## Khdc4 KH homology domain-containing protein 4, Mus musculus

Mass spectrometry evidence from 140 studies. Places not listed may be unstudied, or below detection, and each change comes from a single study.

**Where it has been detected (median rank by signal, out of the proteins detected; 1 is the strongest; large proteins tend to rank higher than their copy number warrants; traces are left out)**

- muscle-tendon junction [#310 of 3400 (1 study)]
- primary neurons [#1100 of 9200 (1 study)]
- ML-1 cells [#1800 of 7000 (1 study)]
- lymph node T cells [#2500 of 7000 (1 study)]
- embryo head [#2700 of 7400 (1 study)]
- E0771 cells [#2500 of 6000 (1 study)]
- MH22a cells [#2600 of 6300 (1 study)]
- pancreas [#3100 of 7900 (1 study)]
- late 1-cell embryo [#2500 of 5200 (2 studies, 2200 to 2800)]
- retina [#3100 of 7300 (3 studies, 1900 to 3500)]
- activated CD4+ T cells [#2500 of 4600 (2 studies, 2400 to 2500)]
- lung fibroblasts [#3100 of 7100 (1 study)]
- T cells [#3000 of 6800 (2 studies, 2800 to 3200)]
- blood progenitor cells [#3500 of 8300 (1 study)]
- spleen [#3500 of 8300 (3 studies, 3500 to 5400)]
- Ba/F3 cells [#2700 of 4900 (1 study)]
- spinal cord neural stem cells [#2900 of 5400 (1 study)]
- IMG microglial cells [#3500 of 7700 (2 studies, 1800 to 5100)]
- cardiac outflow tract [#3100 of 6200 (1 study)]
- mIMCD3 cells [#2900 of 5500 (1 study)]
- MII oocytes [#2900 of 5200 (2 studies, 2200 to 3600)]
- mast cells [#3300 of 6600 (1 study)]
- immortalized bone marrow-derived macrophages [#2900 of 5100 (3 studies, 1700 to 4300)]
- embryonic cerebral cortex [#3200 of 6200 (2 studies, 2400 to 4000)]
- bone marrow inflammatory monocytes [#3300 of 6700 (1 study)]
- induced regulatory T cells [#2500 of 3800 (1 study)]
- spermatogonia [#3200 of 5900 (2 studies, 2900 to 3600)]
- BV-2 cells [#3300 of 6200 (3 studies, 3100 to 5200)]
- MutuDC cells [#3400 of 6400 (1 study)]
- Th2 cells [#3600 of 7200 (2 studies, 3400 to 3700)]
- CD4+ T cells [#3600 of 7100 (5 studies, 3200 to 3700)]
- spermatocytes [#3600 of 7000 (1 study)]
- Th17 cells [#3400 of 6000 (1 study)]
- retinal progenitor cells [#3000 of 4700 (1 study)]
- testis [#4200 of 9500 (2 studies)]
- cortical neurons [#3700 of 7000 (2 studies, 2100 to 5200)]
- microglia [#3700 of 7000 (3 studies, 740 to 3800)]
- posterior presomitic mesoderm [#3800 of 7400 (1 study)]
- CD8+ T cells [#3800 of 6900 (8 studies, middle half 3500 to 4100)]
- Neuro-2a cells [#3900 of 7200 (2 studies, 3600 to 4200)]
- embryonic stem cells [#3500 of 5600 (10 studies, middle half 3000 to 4200)]
- activated B cells [#4000 of 7800 (2 studies, 4000 to 4100)]
- anterior presomitic mesoderm [#4000 of 7500 (1 study)]
- embryonic fibroblasts [#3800 of 6700 (10 studies, middle half 2900 to 4700)]
- pancreatic epithelial cells [#3400 of 5400 (1 study)]
- spinal cord stem cell cultures [#4100 of 7700 (1 study)]
- NSC-34 cells [#3700 of 6300 (1 study)]
- MIN6 cells [#4400 of 8300 (1 study)]
- cerebellum [#3700 of 6000 (1 study)]
- cytotoxic T cells [#3900 of 6600 (1 study)]
- B cells [#4000 of 6800 (2 studies)]
- muscle stem cells [#4000 of 6900 (1 study)]
- pancreatic cancer cells [#4100 of 7100 (1 study)]
- round spermatids [#4100 of 7000 (1 study)]
- kidney [#4600 of 8700 (2 studies, 3300 to 5800)]
- ovary [#4400 of 7900 (1 study)]
- Hepa 1-6 cells [#4400 of 7800 (1 study)]
- spleen B cells [#3800 of 5900 (2 studies, 3200 to 4500)]
- hepatoma cells [#4700 of 8600 (1 study)]
- somites [#4400 of 7500 (1 study)]
- lung adenocarcinoma cells [#3700 of 5500 (1 study)]
- glomerulus [#4000 of 6300 (1 study)]
- pluripotent stem cells [#4200 of 7000 (1 study)]
- lung tumor [#3800 of 5500 (1 study)]
- liver [#4100 of 6500 (7 studies, 3200 to 6100)]
- liver sinusoidal endothelial cells [#4100 of 6500 (1 study)]
- small cell lung cancer cells [#3900 of 5700 (1 study)]
- bone marrow-derived macrophages [#4700 of 8000 (2 studies, 4300 to 5100)]
- NIH-3T3 cells [#4400 of 6800 (1 study)]
- cortex [#4400 of 6700 (1 study)]
- brain [#5400 of 9700 (2 studies, 4700 to 6100)]
- B16-F10 cells [#4800 of 7400 (1 study)]
- fibroblasts [#5100 of 7900 (1 study)]
- forebrain [#5000 of 7600 (1 study)]
- brown adipose tissue [#5100 of 7900 (1 study)]
- colon epithelial cells [#4900 of 7300 (2 studies, 4600 to 5300)]
- visceral adipose tissue [#5600 of 8700 (1 study)]
- lung [#5900 of 9700 (1 study)]
- subcutaneous adipose tissue [#5600 of 8700 (1 study)]
- glomeruli [#6100 of 9700 (1 study)]

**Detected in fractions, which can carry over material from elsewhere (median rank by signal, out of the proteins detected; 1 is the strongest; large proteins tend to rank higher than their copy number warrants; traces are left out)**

- embryonic stem cells, chromatin [#1900 of 7900 (1 study)]
- embryonic stem cells, nucleus [#1800 of 6700 (1 study)]

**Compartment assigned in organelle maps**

- nucleus, non-chromatin [E14TG2a cells]
- nucleus, including nuclear pore complex [cortical neurons]

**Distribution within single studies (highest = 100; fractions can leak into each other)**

- microglia 100, BV-2 cells 39, cultured microglia 19
- fractions of neural stem cells: nucleus 100, whole 63, cytosol 31

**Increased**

- B cells purified from lymph nodes of adult C57BL/6 mice; anti-CD40 (40 h) vs naive: 1.5-fold (n=3)
- B cells purified from lymph nodes of adult C57BL/6 mice; anti-CD40 + IL-4 (40 h) vs naive: 1.6-fold (n=3)
- quiescent primary lung fibroblasts from mice, grown to confluence in culture; 450 mOsm/l medium vs 350 mOsm/l control, both at 37 °C: 1.3-fold (n=2)
- SILAC heavy-labelled mouse MIN6 insulinoma cells; lean-mouse adipocyte EVs (ultracentrifugation) vs vehicle: 1.6-fold (n=4)
- mouse NIH-3T3 fibroblasts; valinomycin vs vehicle: quantified only in Valinomycin (n=3)
- mouse NIH-3T3 fibroblasts; valinomycin with oleic acid vs valinomycin alone: 4.4-fold (n=3)
- sorted male germ cells from mouse testis; round spermatids vs late diplotene spermatocytes: 1.5-fold (n=3)

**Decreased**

- primary B cells from mouse lymph nodes; activated vs naive: 1.9-fold (n=3)
- cytoplasmic fraction of bone marrow cells from INR leukemic mice co-cultured with bone marrow endothelial cells; Compound 27 Elovl1 inhibitor (5 days) vs vehicle: 1.7-fold (n=3)
- membrane fraction of bone marrow cells from INR leukemic mice co-cultured with bone marrow endothelial cells; Compound 27 Elovl1 inhibitor (7 days) vs vehicle: 1.7-fold (n=3)
- mouse embryonic fibroblasts and early iPSC colonies during reprogramming with Yamanaka factors; CYLD-deficient vs wild-type, day 3 of reprogramming: 1.6-fold (n=3)
- mouse embryonic fibroblasts and early iPSC colonies during reprogramming with Yamanaka factors; CYLD-deficient vs wild-type, day 4 of reprogramming: 1.6-fold (n=3)
- immortalized bone-marrow-derived macrophages from mice; transfected Kdo2-lipid A (1 ng/mL, 24 h) vs untreated: quantified only in Untreated (n=3)
- immortalized bone-marrow-derived macrophages from mice; Pam3CSK4 priming then transfected lipid IVa vs untreated: quantified only in Untreated (n=3)
- quiescent primary lung fibroblasts from mice, grown to confluence in culture; 32 °C vs 37 °C, both in 350 mOsm/l medium: 1.4-fold (n=2)
- back skin of adult mice; imiquimod with vehicle gel vs vehicle gel only: 1.9-fold (n=6)
- sorted male germ cells from mouse testis; early diplotene vs late pachytene spermatocytes: 1.6-fold (n=3)
- subcutaneous white adipose tissue of male C57BL/6J mice; cold (5 °C) vs thermoneutral (30 °C), 3 weeks: 1.5-fold (n=5)

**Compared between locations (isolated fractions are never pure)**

- Mus musculus; liver vs brain: 1.3-fold lower (n=2)
- mouse neural stem cells; nucleus vs whole cell input: 1.6-fold higher (n=4)
- mouse neural stem cells; nucleus vs cytosol: 3-fold higher (n=4)
- soleus muscle of mice, dissected into parts; tendon vs central muscle: 54-fold lower (n=4)
- soleus muscle of mice, dissected into parts; tendon vs muscle-tendon junction: 34-fold lower (n=4)

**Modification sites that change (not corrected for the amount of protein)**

- S569 phosphorylation (Q3TCX3): quiescent primary lung fibroblasts from mice, grown to confluence in culture; 450 mOsm/l medium vs 350 mOsm/l control, both at 37 °C: 1.5-fold higher (n=2)
- S569 phosphorylation (Q3TCX3): mouse NMuMG mammary epithelial cells stably expressing the indicated construct; full-length Fgfr2 overexpression vs GFP: 1.7-fold higher (n=4)